PF3D7_0215600, Uncharacterized protein, Plasmodium falciparum

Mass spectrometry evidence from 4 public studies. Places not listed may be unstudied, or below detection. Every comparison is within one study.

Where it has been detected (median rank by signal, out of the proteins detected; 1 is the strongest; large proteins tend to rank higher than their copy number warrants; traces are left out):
gametocytes  rank 1800 of 4300 (1 study)
cultured cells  rank 2000 of 3800 (2 studies, 1600 to 2300)
asexual blood stage (Plasmodium falciparum with Homo sapiens)  rank 3500 of 5900 (1 study)

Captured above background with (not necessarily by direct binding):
rapalog-induced miniTurbo recruitment to PfVAP vs no rapalog [streptavidin pull-downs from Plasmodium falciparum 3D7 blood-stage parasites expressing 2xFKBP-PfVAP and FRB-miniTurbo]: 3.1× (n=3)